**Oryza sativa Os05g0230600 – ER membrane protein complex subunit 1 [Q75GB3]**

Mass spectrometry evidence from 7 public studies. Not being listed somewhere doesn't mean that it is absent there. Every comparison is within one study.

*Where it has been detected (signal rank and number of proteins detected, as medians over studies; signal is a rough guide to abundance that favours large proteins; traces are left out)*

• cultured cells | no. 340 of 1900 (1 study)
• shoot | no. 650 of 4300 (1 study)
• shoot (Oryza sativa with Rhizoctonia solani) | no. 660 of 4300 (1 study)
• leaf | no. 970 of 7700 (4 studies, 710 to 7100)
• seed | no. 1100 of 6000 (1 study)
• seedling | no. 1300 of 4200 (1 study)

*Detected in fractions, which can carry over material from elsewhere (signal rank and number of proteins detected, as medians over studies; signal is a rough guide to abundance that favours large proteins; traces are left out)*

• shoot, extracellular vesicles | no. 780 of 3900 (1 study)
• shoot, extracellular vesicles (Oryza sativa with Rhizoctonia solani) | no. 720 of 3300 (1 study)